# Large ribosomal subunit protein uL5 (rplE) in Francisella tularensis [A0Q4J5]

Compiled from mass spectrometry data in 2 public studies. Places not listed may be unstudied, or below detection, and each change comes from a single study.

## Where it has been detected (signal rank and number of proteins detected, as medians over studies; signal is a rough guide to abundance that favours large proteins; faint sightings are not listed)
cultured cells	rank 18 of 1300 (1 study)

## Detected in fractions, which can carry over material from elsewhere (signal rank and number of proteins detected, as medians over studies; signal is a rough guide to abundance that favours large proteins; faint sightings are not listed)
cultured cells, membranes	rank 31 of 1100 (1 study)

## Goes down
membrane-enriched fraction of Francisella tularensis subsp. novicida U112 cultures | lpxD1 null mutant vs wild type, both at 21 °C | 1.9× (n=3)
membrane-enriched fraction of Francisella tularensis subsp. novicida U112 cultures | lpxD1 null mutant vs wild type, both at 25 °C | 2.1× (n=3)